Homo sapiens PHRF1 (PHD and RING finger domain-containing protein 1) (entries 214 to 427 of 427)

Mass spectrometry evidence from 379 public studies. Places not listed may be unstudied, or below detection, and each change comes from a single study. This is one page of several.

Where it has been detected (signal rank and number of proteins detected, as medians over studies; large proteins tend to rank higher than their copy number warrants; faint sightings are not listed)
HUVEC	rank 5000 of 8900 (2 studies, 4900 to 5100)
LM2 cells	rank 4600 of 7400 (1 study)
neural stem cells	rank 4900 of 8400 (2 studies, 2800 to 7000)
glioblastoma	rank 4900 of 8300 (2 studies, 4000 to 5700)
Calu-3 cells (Homo sapiens with Severe acute respiratory syndrome coronavirus 2)	rank 4600 of 7500 (2 studies, 4500 to 4700)
Huh7 cells (Homo sapiens with Severe acute respiratory syndrome coronavirus 2)	rank 4700 of 7600 (1 study)
OVCAR-3 cells	rank 5000 of 8700 (2 studies, 4800 to 5200)
1BR3-hTERT cells	rank 4600 of 7400 (1 study)
SNU-C5 cells	rank 4800 of 8000 (1 study)
intestinal organoid monolayers (Homo sapiens with microbial community)	rank 4300 of 6300 (1 study)
iPSC-derived cardiac cells	rank 4500 of 6800 (1 study)
BT-549 cells	rank 4700 of 7500 (1 study)
SNU-C5 cells (Homo sapiens with Escherichia coli)	rank 5200 of 9100 (1 study)
LS1034 cells	rank 4900 of 7900 (1 study)
A549-hACE2 cells	rank 4500 of 6700 (1 study)
THP-1 macrophages (Homo sapiens with Vaccinia virus)	rank 4700 of 7200 (1 study)
VCaP cells	rank 4400 of 6300 (2 studies, 3800 to 4900)
NCI-H1568 cells	rank 4700 of 7200 (1 study)
A549-hACE2 cells (Homo sapiens with Severe acute respiratory syndrome coronavirus 2)	rank 4500 of 6700 (1 study)
skin tumor	rank 4500 of 6500 (1 study)
293T cells (Homo sapiens with Severe acute respiratory syndrome coronavirus 2)	rank 4900 of 7600 (1 study)
exocrine pancreas	rank 4600 of 6700 (1 study)
293T cells	rank 4900 of 7600 (1 study)
cultured cancer cells	rank 5100 of 8300 (1 study)
LNCaP AI cells	rank 4600 of 6700 (1 study)
pancreatic islets	rank 4700 of 6900 (1 study)
colon organoids	rank 4900 of 7500 (1 study)
HEK293 Flp-In cells	rank 5200 of 8400 (1 study)
blood outgrowth endothelial cells	rank 5200 of 8300 (1 study)
MEL202 R625G-DEG cells	rank 5000 of 7900 (1 study)
brain endothelial cells	rank 5200 of 8500 (1 study)
cardiac endothelial cells	rank 5200 of 8400 (1 study)
SK-MEL-2 cells	rank 5100 of 8000 (1 study)
PSN1 cells	rank 5400 of 8900 (1 study)
GAMG cells	rank 4900 of 7400 (1 study)
MV4-11 cells	rank 4700 of 6700 (3 studies, 2400 to 4800)
liver	rank 4800 of 6900 (2 studies, 4100 to 5400)
aortic endothelial cells	rank 5300 of 8600 (1 study)
HFFF-TERT fibroblasts (Homo sapiens with Human betaherpesvirus 5)	rank 5100 of 7800 (1 study)
COR-L24 cells	rank 5300 of 8500 (1 study)
melanoma	rank 5000 of 7300 (1 study)
urothelial cells (Homo sapiens with BK polyomavirus)	rank 5000 of 7500 (1 study)
SW1463 cells	rank 5400 of 8600 (1 study)
prostate cancer organoids	rank 4900 of 7100 (1 study)
urothelial cells	rank 5100 of 7500 (1 study)
Caco-2 cells (Homo sapiens with Severe acute respiratory syndrome coronavirus 2)	rank 5100 of 7400 (1 study)
Flp-In 293 cells	rank 5200 of 7700 (1 study)
iPSC-derived neuronal cells	rank 5200 of 7600 (1 study)
Caco-2 cells	rank 5100 of 7400 (1 study)
liver endothelial cells	rank 5500 of 8400 (1 study)
renal proximal tubular epithelial cells (Homo sapiens with BK polyomavirus)	rank 5200 of 7500 (1 study)
leukemic stem/progenitor cells	rank 5400 of 7800 (1 study)
IMR-90 cells	rank 5800 of 8800 (1 study)
NCI-H1975 cells	rank 5500 of 7900 (1 study)
LPS141 cells	rank 5700 of 8200 (1 study)
mobilized peripheral blood CD34+ cells	rank 5700 of 8300 (1 study)

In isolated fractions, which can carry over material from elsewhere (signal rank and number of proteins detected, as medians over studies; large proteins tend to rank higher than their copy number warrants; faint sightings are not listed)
Huh7 cells, nucleus	rank 960 of 4200 (1 study)
HEK293 cells, chromatin	rank 1100 of 4500 (1 study)

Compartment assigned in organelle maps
nucleus	U2OS cells, NCI-H1975 cells, NCI-H2009 cells, Flp-In 293 cells, HEK293 cells, SGBS preadipocytes
nucleus, including speckles	HCC827 cells, NCI-H322 cells, U251 cells

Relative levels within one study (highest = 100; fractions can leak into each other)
BT-20 cells 100, HCC1419 cells 86, CAL-51 cells 83, SUM149PT cells 82, down to T47D cells 51
HT-29 cells 100, induced pluripotent stem cells 89, RKO cells 52
RS4;11 cells 100, ME-1 cells 71, PL-21 cells 70, SKM-1 cells 69, down to HL-60 cells 43
SK-MEL-1 cells 100, G-361 cells 78, SK-MEL-3 cells 71, A375 cells 67, down to SH-4 cells 38
SU.86.86 cells 100, KYSE-270 cells 52, TT cells 44, COR-L24 cells 31
CAL-33 cells 100, Jurkat cells 92, SK-N-AS cells 59, HEK293T cells 46
PANC-1 cells 100, MIA PaCa-2 cells 40, HPAC cells 36, AsPC-1 cells 28, down to SW1990 cells 17
fractions of neural stem cells: nucleus 100, whole 44, cytosol 17

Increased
colon tissue from colorectal cancer patients; colorectal cancer tumor vs adjacent normal tissue: 1.6x (n=45)
human HEK293T cells; cPDS vs untreated: 1.8x (n=5)
human HFFF-TERT fibroblasts; MG132 (from 2 h after infection) vs no MG132, in vaccinia virus infection at 12 h: 1.5x (n=3)
human HT-1080 fibrosarcoma cells; elesclomol with CuCl2 vs vehicle (DMSO): 1.4x (n=3)
human HT-1080 cells; NCGC-6782 (1 µM, 24 h) vs DMSO: 1.5x (n=4)
human HT-29 colorectal adenocarcinoma cells; 50 µM mitragynine (24 h) vs DMSO vehicle: 3.2x (n=5)
human Ff-I01 iPSCs differentiated into hepatocyte-like cells in 2D culture; day 7 of differentiation vs day 0 iPSCs: 1.4x (n=3)
human Ff-I01 iPSCs differentiated into hepatocyte-like cells in 2D culture; day 13 of differentiation vs day 0 iPSCs: 1.5x (n=3)
human Ff-I01 iPSCs differentiated into hepatocyte-like cells in 2D culture; day 17 of differentiation vs day 0 iPSCs: 2x (n=2)
human OE33 oesophageal adenocarcinoma cells; radioresistant OE33R vs parental radiosensitive OE33P: 1.5x (n=4)
human SKOV3-IP1 ovarian cancer cells; 500 nM decitabine vs untreated: 1.8x (n=3)
human SW620 colorectal adenocarcinoma cells vs human SW480 colorectal adenocarcinoma cells; SW620 vs SW480 cells: 1.3x (n=3)
human THP-1 cells; Semliki Forest virus infection vs mock: 1.7x (n=4)

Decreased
primary B cells isolated from human peripheral blood and cultured; EBV infection (4 days) vs uninfected: 1.5x (n=3)
primary B cells isolated from human peripheral blood and cultured; EBV infection (7 days) vs uninfected: 1.6x (n=3)
primary B cells isolated from human peripheral blood and cultured; EBV infection (14 days) vs uninfected: 1.6x (n=3)
primary B cells isolated from human peripheral blood and cultured; EBV infection (28 days) vs uninfected: 1.7x (n=3)
10-week cortical organoids differentiated from human induced pluripotent stem cells vs human induced pluripotent stem cells (UCLiOO017-A-1 line); cortical organoids (IDMA medium) vs undifferentiated iPSCs: 2.8x (n=3)
human HEK293 cells; SDHA knockout vs control: 1.7x (n=3)
human HEK293T cells; HBO1 overexpression vs empty vector: quantified only in vector control (n=3)
human HEK293T cells; MG132 vs DMSO in cysteine-free medium: 1.5x (n=4)
CD34-positive hematopoietic stem cells from mobilized peripheral blood of healthy donors, expanded in vitro; 14 days on 2D polystyrene vs day 0: 1.6x (n=4)
CD34-positive hematopoietic stem cells from mobilized peripheral blood of healthy donors, expanded in vitro; 14 days on 3D PDMS scaffolds vs day 0: 1.6x (n=4)
H9 human embryonic stem cells differentiating into induced neurons by NGN2 induction; day 1 vs day 0 of neuronal differentiation: 1.6x (n=2)
H9 human embryonic stem cells differentiating into induced neurons by NGN2 induction; day 2 vs day 0 of neuronal differentiation: 1.9x (n=2)
H9 human embryonic stem cells differentiating into induced neurons by NGN2 induction; day 4 vs day 0 of neuronal differentiation: 1.7x (n=2)
H9 human embryonic stem cells differentiating into induced neurons by NGN2 induction; day 6 vs day 0 of neuronal differentiation: 1.8x (n=2); this study has 3 more such comparisons
human K029A melanoma cells; chronic BRAF-inhibitor resistant vs parental, both DMSO-treated: 1.4x (n=3)
human MDA-MB-231 breast cancer cells; CD44 siRNA knockdown vs control: 1.7x (n=3)
human MDA-MB-231 triple-negative breast cancer cells; radioresistant vs parental (radiosensitive): 12x (n=3)
human PANC-1 pancreatic cancer cells; RMC-7977 (168 h) vs DMSO: 1.6x (n=3)
primary proximal tubular epithelial cells cultured from human kidney; hypoxia (1% O2, 24 h) vs normoxia (20% O2, 24 h): 1.5x (n=3)
human RD-ES Ewing sarcoma cells with doxycycline-inducible EWSR1-FLI1 shRNA; doxycycline-induced EWSR1-FLI1 knockdown vs untreated: 1.7x (n=3)
human SUM159 breast cancer cells; MZ1-resistant vs parental: quantified only in parental (n=4)

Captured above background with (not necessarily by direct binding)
streptavidin pull-downs of biotinylated proteins from human A549 cells expressing BRD9-TurboID vs streptavidin pull-downs of biotinylated proteins from human A549 cells expressing mCherry-TurboID; BRD9-TurboID vs mCherry-TurboID control: 4.3x (n=3)
GFP-Trap pull-downs from human cells expressing GFP-RPB1; GFP-RPB1 pull-down vs blocked beads, UV-irradiated wild-type cells: 4.4x (n=4)
BioID streptavidin pull-downs of BirA*-ARGLU1 from human Flp-In T-REx 293 cells vs streptavidin pull-downs of BirA* control from human Flp-In T-REx 293 cells; BirA*-ARGLU1 pull-down vs BirA* alone, both vehicle-treated: quantified only in ARGLU1 vehicle (n=2)
streptavidin BioID pull-downs from human HEK293 T-REx Flp-In cells; BirA*-CAPAM pull-down vs BirA* alone: quantified only in CAPAM bait (n=3)
streptavidin BioID pull-downs from human HEK293 T-REx Flp-In cells; BirA*-CAPAM pull-down vs NLS-BirA*: 2.8x (n=3)
immunoprecipitates from DSP-crosslinked human HCT116 cells; anti-Protrudin immunoprecipitation vs no-antibody control: 5.9x (n=3)
streptavidin pull-downs of biotinylated proteins from human HEK293 Flp-In T-REx cells expressing FLAG-TurboID constructs; full-length RNPS1-TurboID vs NLS-TurboID control: quantified only in RNPS1 full-length (n=4)
streptavidin pull-downs of biotinylated proteins from human HEK293 Flp-In T-REx cells expressing Myc-UltraID constructs; full-length RNPS1-UltraID vs NLS-UltraID control: quantified only in RNPS1 full-length (n=4)
human 293T cells; organic solvent extraction followed by Ti4+-IMAC capture vs total cell lysate: quantified only in Ti4+-IMAC capture (n=3)
anti-FLAG pull-downs from human HEK293T cells; FLAG-TTC30B pull-down vs untagged Cas9 control pull-down: 2.2x (n=6)
anti-FLAG pull-downs from human HEK293T cells, serum starved for 16 h; FLAG-TTC30B pull-down vs untagged control: 2.1x (n=6)
anti-HA pull-downs from human HepG2-NTCP cells transfected with empty vector or HA-tagged hepatitis B virus core protein; HBc-HA pull-down vs empty vector control pull-down: quantified only in HBc-HA (n=3)
anti-GFP pull-downs from human MDA-MB-231 cells expressing SRSF7-GFP vs anti-GFP pull-downs from human MDA-MB-231 cells expressing GFP; SRSF7-GFP pull-down vs GFP alone, both with DMSO-free untreated cells: quantified only in SRSF7-GFP DMSO (n=4)
streptavidin pull-downs of biotinylated proteins from human RPE1 cells stably expressing mCherry-p62; miniTurbo-mCherry-p62 proximity labelling vs mCherry-p62 without miniTurbo: 2.4x (n=4)
nucleic acid affinity pull-downs from lysates of human THP-1 cells; poly(I:C) vs poly(C): 9.1x (n=4)
anti-HA pull-downs of the chromatin fraction from human U2OS SPT6-AID cells; HA-RPB3 pull-down vs untagged control pull-down: 65x (n=3)

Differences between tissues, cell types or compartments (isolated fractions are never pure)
Homo sapiens CD4+ T cells; nucleus vs cytosol, resting cells: 4.6x higher (n=3)
Homo sapiens HEK293F cells; nuclear fraction vs cytoplasmic fraction: quantified only in nucleus input (n=4)
human HEK293T cells expressing cleavable epitope-tagged SEC61b; microsomes vs cell lysate: 1.8x higher (n=3)
Homo sapiens iPSC-derived cortical neurons; neurites vs somata, wild-type ZNF804A: 1.8x lower (n=5)
human neural stem cells; nucleus vs whole cell input: 2.3x higher (n=4)
human neural stem cells; nucleus vs cytosol: 6x higher (n=4)
Homo sapiens; RKO cells vs iPSCs: 1.7x lower (n=3)

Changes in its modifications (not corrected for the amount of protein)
S101 phosphorylation (Q9P1Y6): human DLD-1 cells; 10% serum (10 min) vs untreated: 9.9x lower (n=4)
S101 phosphorylation (Q9P1Y6): human OVCAR5 ovarian cancer cells; cisplatin for 24 h vs untreated, V5 control cells: 2x lower (n=4)
S101 phosphorylation (Q9P1Y6): human OVCAR5 ovarian cancer cells; cisplatin for 24 h vs untreated, V5-CT45 cells: 3.2x lower (n=4)
S101 phosphorylation (Q9P1Y6): human retinal pigment epithelial cells; okadaic acid vs untreated: 1.4x lower (n=3)
S1032 phosphorylation (Q9P1Y6): human A549 cells; HBSS starvation (1 h) vs fed DMEM: 1.8x lower (n=6)
S1034 phosphorylation (Q9P1Y6): human MIA PaCa-2 pancreatic cancer cells; MRTX1257 (24 h) vs DMSO: 1.8x higher (n=4)
S1034 phosphorylation (Q9P1Y6): human MM.1S multiple myeloma cells; 18 nM carfilzomib (24 h) vs DMSO: 11x higher (n=3)
S1034 phosphorylation (Q9P1Y6): human RPE-1 retinal pigment epithelial cells; DYRK1A(WT)-SFB overexpression vs parental: 1.7x higher (n=4)
S1034 phosphorylation (Q9P1Y6): human RPE-1 retinal pigment epithelial cells; kinase-dead DYRK1A(K188R)-SFB vs wild-type DYRK1A-SFB overexpression: 1.5x lower (n=4)
S1034 phosphorylation (Q9P1Y6): human pluripotent stem cells differentiating into cerebral organoids; 8 days vs 0 min of differentiation: 1.4x lower (n=4)
S1124 phosphorylation (Q9P1Y6): human MM.1S multiple myeloma cells; z-VAD-FMK added to carfilzomib vs carfilzomib alone: 1.9x lower (n=3)
S1124 phosphorylation (Q9P1Y6): human retinal pigment epithelial cells; USP7 inhibitor (2 h) vs untreated: 1.6x lower (n=3)
S1124 phosphorylation (Q9P1Y6): human retinal pigment epithelial cells; USP7 inhibitor (4 h) vs untreated: 2x lower (n=2)
S1124 phosphorylation (Q9P1Y6): human retinal pigment epithelial cells; okadaic acid vs untreated: 1.7x lower (n=3)
S1124 phosphorylation (Q9P1Y6): human RPE-1 retinal pigment epithelial cells; kinase-dead DYRK1A(K188R)-SFB vs wild-type DYRK1A-SFB overexpression: 1.4x lower (n=4)
S1124 phosphorylation (Q9P1Y6): human SW-480 colorectal adenocarcinoma cells; LB-100 (4 µM, 12 h) vs untreated: 1.8x lower (n=4)
S1128 phosphorylation (Q9P1Y6): human Jurkat T cells; activation for 18 h vs unstimulated: 2x lower (n=3)
S1128 phosphorylation (Q9P1Y6): human OVCAR5 ovarian cancer cells; cisplatin for 24 h vs untreated, V5 control cells: 2.3x higher (n=4)
S1128 phosphorylation (Q9P1Y6): human SW-480 colorectal adenocarcinoma cells; LB-100 (4 µM, 12 h) vs untreated: 1.7x lower (n=4)
S1142 phosphorylation (Q9P1Y6): human MIA PaCa-2 pancreatic cancer cells; MRTX1257 (24 h) vs DMSO: 1.5x lower (n=4)
S1165 phosphorylation (Q9P1Y6): human MIA PaCa-2 pancreatic cancer cells; MRTX1257 (24 h) vs DMSO: 1.7x higher (n=4)
S1168 phosphorylation (Q9P1Y6): human PANC-1 pancreatic carcinoma cells; vvDD-IL2 vaccinia virus infection vs mock: 2.3x higher (n=4)
S1180 phosphorylation (Q9P1Y6): human PANC-1 pancreatic carcinoma cells; vvDD-IL2 vaccinia virus infection vs mock: 1.7x higher (n=4)
S1191 phosphorylation (Q9P1Y6): human SW837 colorectal cancer cells; MRTX1257 (24 h) vs DMSO: 1.7x higher (n=4)
S1191 phosphorylation (Q9P1Y6): human SW837 colorectal cancer cells; MRTX1257 (72 h) vs DMSO: 2.2x higher (n=4)
S1202 phosphorylation (Q9P1Y6): human retinal pigment epithelial cells; USP7 inhibitor (4 h) vs untreated: 1.3x lower (n=2)
S1202 phosphorylation (Q9P1Y6): human retinal pigment epithelial cells; okadaic acid vs untreated: 1.6x lower (n=3)
S1202 phosphorylation (Q9P1Y6): human SW-480 colorectal adenocarcinoma cells; LB-100 (4 µM, 12 h) vs untreated: 1.6x lower (n=4)
S1229 phosphorylation (Q9P1Y6): human OVCAR5 ovarian cancer cells; cisplatin for 24 h vs untreated, V5-CT45 cells: 1.8x lower (n=4)
S1229 phosphorylation (Q9P1Y6): human RMS559 rhabdomyosarcoma cells (FGFR4 V550L); LY2874455 (100 nM) vs FGF1 (100 ng/ml): 36x lower (n=3)
S1229 and/or T1234 phosphorylation (Q9P1Y6): differentiated human SGBS adipocytes at day 12; 2 µM rosiglitazone vs solvent control: 1.8x higher (n=4)
S1359 phosphorylation (Q9P1Y6): human OVCAR5 ovarian cancer cells; cisplatin for 24 h vs untreated, V5-CT45 cells: 1.8x higher (n=4)
S1359 phosphorylation (Q9P1Y6): human RPE1 epithelial cells; DYRK1B-SFB overexpression (doxycycline, 36 h) vs DYRK1B control line: 1.5x higher (n=2)
S1360 phosphorylation (Q9P1Y6): human retinal pigment epithelial cells; okadaic acid vs untreated: 1.5x lower (n=3)
S1360 phosphorylation (Q9P1Y6): human skin-derived mast cells cultured from skin; SCF (30 min) vs untreated: 6.2x lower (n=3)
S1360 phosphorylation (Q9P1Y6): human skin-derived mast cells cultured from foreskin tissue; SCF (30 min) vs untreated: 6.2x lower (n=3)
S1360 phosphorylation (Q9P1Y6): human SW-480 colorectal adenocarcinoma cells; LB-100 (4 µM, 12 h) vs untreated: 2x lower (n=4)
S1371 phosphorylation (Q9P1Y6): human Jurkat T cells; activation for 15 min vs unstimulated: 2x higher (n=3)
S1371 phosphorylation (Q9P1Y6): human Jurkat T cells; activation for 6 h vs unstimulated: 2.1x higher (n=3)
S1371 phosphorylation (Q9P1Y6): human OVCAR5 ovarian cancer cells; cisplatin for 24 h vs untreated, V5 control cells: 3.5x higher (n=4)
S1371 phosphorylation (Q9P1Y6): human retinal pigment epithelial cells; USP7 inhibitor (2 h) vs untreated: 1.4x lower (n=3)
S1371 phosphorylation (Q9P1Y6): human retinal pigment epithelial cells; USP7 inhibitor (4 h) vs untreated: 1.5x lower (n=2)
S1371 phosphorylation (Q9P1Y6): human retinal pigment epithelial cells; okadaic acid vs untreated: 1.6x lower (n=3)
S1371 phosphorylation (Q9P1Y6): human SW-480 colorectal adenocarcinoma cells; LB-100 (4 µM, 12 h) vs untreated: 2x lower (n=4)
S1371 phosphorylation (Q9P1Y6): human SW837 colorectal cancer cells; MRTX1257 (72 h) vs DMSO: 1.6x higher (n=4)
S306 phosphorylation (Q9P1Y6): human DLD-1 cells; 10% serum (10 min) vs untreated: 15x higher (n=4)
S455 phosphorylation (Q9P1Y6): human OVCAR5 ovarian cancer cells; cisplatin for 24 h vs untreated, V5 control cells: 2.1x lower (n=4)
S455 phosphorylation (Q9P1Y6): human OVCAR5 ovarian cancer cells; cisplatin for 24 h vs untreated, V5-CT45 cells: 2.9x lower (n=4)
S545 phosphorylation (Q9P1Y6): human PANC-1 pancreatic carcinoma cells; vvDD-IL2 vaccinia virus infection vs mock: 2.1x higher (n=4)
S566 phosphorylation (Q9P1Y6): human cardiac myocytes (HCM) in culture; 10% serum (10 min) vs untreated: 4.4x lower (n=4)
S568 phosphorylation (Q9P1Y6): human DLD-1 cells; 10% serum (10 min) vs untreated: 13x lower (n=4)
S568 phosphorylation (Q9P1Y6): human HaCaT cells; 10% serum (10 min) vs untreated: 13x lower (n=4)
S731 phosphorylation (Q9P1Y6): human PANC-1 pancreatic carcinoma cells; vvDD-IL2 vaccinia virus infection vs mock: 2.4x lower (n=4)
S793 phosphorylation (Q9P1Y6): human ML-1 cells; 10% serum (10 min) vs untreated: 3.6x higher (n=4)
S814 phosphorylation (Q9P1Y6): human BL-2 Burkitt lymphoma cells; 30 min anti-IgM stimulation vs unstimulated, both with DMSO solvent: 1.6x higher (n=2)
S814 phosphorylation (Q9P1Y6): human cardiac myocytes (HCM) in culture; 10% serum (10 min) vs untreated: 1.7x higher (n=4)
S814 phosphorylation (Q9P1Y6): human DLD-1 cells; 10% serum (10 min) vs untreated: 2.1x higher (n=4)
S814 phosphorylation (Q9P1Y6): human Jurkat T cells; activation for 15 min vs unstimulated: 1.9x higher (n=3)
S814 phosphorylation (Q9P1Y6): human RPE1 epithelial cells; DYRK1B-SFB overexpression (doxycycline, 36 h) vs DYRK1B control line: 1.7x higher (n=2)
S814 phosphorylation (Q9P1Y6): human RPE-1 retinal pigment epithelial cells; DYRK1A(WT)-SFB overexpression vs parental: 5.5x higher (n=4)
S814 phosphorylation (Q9P1Y6): human RPE-1 retinal pigment epithelial cells; kinase-dead DYRK1A(K188R)-SFB vs wild-type DYRK1A-SFB overexpression: 5.2x lower (n=4)
S864 phosphorylation (Q9P1Y6): human OVCAR5 ovarian cancer cells; cisplatin for 24 h vs untreated, V5 control cells: 2.4x higher (n=4)
S864 phosphorylation (Q9P1Y6): human OVCAR5 ovarian cancer cells; cisplatin for 24 h vs untreated, V5-CT45 cells: 2.6x higher (n=4)
S867 phosphorylation (Q9P1Y6): human cardiac myocytes (HCM) in culture; 10% serum (10 min) vs untreated: 1.9x lower (n=4)
S867 phosphorylation (Q9P1Y6): human HCT116 cells; Salmonella infection (30 min) vs uninfected: 1.6x lower (n=3)
S867 phosphorylation (Q9P1Y6): human retinal pigment epithelial cells; USP7 inhibitor (2 h) vs untreated: 1.4x lower (n=3)
S867 phosphorylation (Q9P1Y6): human retinal pigment epithelial cells; USP7 inhibitor (4 h) vs untreated: 1.6x lower (n=2)
S867 phosphorylation (Q9P1Y6): human retinal pigment epithelial cells; okadaic acid vs untreated: 1.8x lower (n=3)
S867 phosphorylation (Q9P1Y6): human RPE1 epithelial cells; DYRK1B-SFB overexpression (doxycycline, 36 h) vs DYRK1B control line: 1.5x lower (n=2)
S867 phosphorylation (Q9P1Y6): human RPE-1 retinal pigment epithelial cells; DYRK1A(WT)-SFB overexpression vs parental: 1.3x lower (n=4)
S867 phosphorylation (Q9P1Y6): differentiated human SGBS adipocytes at day 12 vs human SGBS preadipocytes; differentiated adipocytes (solvent) vs preadipocytes: quantified only in preadipocytes (n=4)
S867 phosphorylation (Q9P1Y6): human skin-derived mast cells cultured from skin; SCF (8 min) vs untreated: 2.9x lower (n=3)
S867 phosphorylation (Q9P1Y6): human SW-480 colorectal adenocarcinoma cells; LB-100 (4 µM, 12 h) vs untreated: 1.8x lower (n=4)
S915 phosphorylation (Q9P1Y6): human SW-480 colorectal adenocarcinoma cells; LB-100 (4 µM, 12 h) vs untreated: 1.5x lower (n=4)
S936 phosphorylation (Q9P1Y6): human retinal pigment epithelial cells; USP7 inhibitor (2 h) vs untreated: 1.6x lower (n=3)
S936 phosphorylation (Q9P1Y6): human retinal pigment epithelial cells; USP7 inhibitor (4 h) vs untreated: 1.6x lower (n=2)
S936 phosphorylation (Q9P1Y6): human retinal pigment epithelial cells; okadaic acid vs untreated: 1.5x lower (n=3)
S973 phosphorylation (Q9P1Y6): human Jurkat T cells; activation for 18 h vs unstimulated: 1.6x higher (n=3)
S973 phosphorylation (Q9P1Y6): human OVCAR5 ovarian cancer cells; cisplatin for 24 h vs untreated, V5 control cells: 1.9x lower (n=4)
S973 phosphorylation (Q9P1Y6): human OVCAR5 ovarian cancer cells; cisplatin for 24 h vs untreated, V5-CT45 cells: 2.1x lower (n=4)
S973 phosphorylation (Q9P1Y6): differentiated human SGBS adipocytes at day 12; 2 µM rosiglitazone vs solvent control: 4x higher (n=4)
S991 phosphorylation (Q9P1Y6): human SW-480 colorectal adenocarcinoma cells; LB-100 (4 µM, 12 h) vs untreated: 1.6x lower (n=4)
T1404 phosphorylation (Q9P1Y6): human DLD-1 cells; 10% serum (10 min) vs untreated: 5.5x higher (n=4)
T330 phosphorylation (Q9P1Y6): human DLD-1 cells; 10% serum (10 min) vs untreated: 3.6x lower (n=4)
T727 and/or S731 and/or S735 phosphorylation (Q9P1Y6): human RPE-1 retinal pigment epithelial cells; DYRK1A(WT)-SFB overexpression vs parental: 1.5x higher (n=4)
T727 and/or S731 and/or S735 phosphorylation (Q9P1Y6): human RPE-1 retinal pigment epithelial cells; kinase-dead DYRK1A(K188R)-SFB vs wild-type DYRK1A-SFB overexpression: 1.4x lower (n=4)
T917 phosphorylation (Q9P1Y6): human retinal pigment epithelial cells; USP7 inhibitor (2 h) vs untreated: 1.6x higher (n=3)
T917 phosphorylation (Q9P1Y6): human retinal pigment epithelial cells; USP7 inhibitor (4 h) vs untreated: 2.5x higher (n=2)
T917 phosphorylation (Q9P1Y6): human retinal pigment epithelial cells; okadaic acid vs untreated: 2.8x higher (n=3)